PG 16:1_16:0

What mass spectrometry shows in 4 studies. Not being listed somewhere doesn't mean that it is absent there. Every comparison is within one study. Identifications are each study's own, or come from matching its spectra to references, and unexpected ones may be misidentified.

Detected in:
blood serum (Mus musculus): 1 study
feces (Mus musculus): 1 study
CD8+ T cells (Mus musculus): 1 study

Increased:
deoxycholic acid in drinking water vs plain water, both on chow diet [serum of adult male C57BL/6 mice]: 2.2-fold (n=11)
high-fat diet vs chow diet, both with plain water [serum of adult male C57BL/6 mice]: 3.3-fold (n=11)
high-cellulose purified diet with 8% inulin vs low-fiber purified diet, both with anti-PD-1 [feces of female C57BL/6J mice bearing subcutaneous tumors]: 4.3-fold (n=6)

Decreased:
G6pd knockout vs G6pd control [activated splenic naive CD8+ T cells from male C57BL/6J mice, cultured with anti-CD3, anti-CD28 and IL-2 for 24 h]: 34-fold (n=3)
esophageal adenocarcinoma vs healthy normal esophagus [esophageal biopsy tissue from patients]: 5.8-fold (n=10)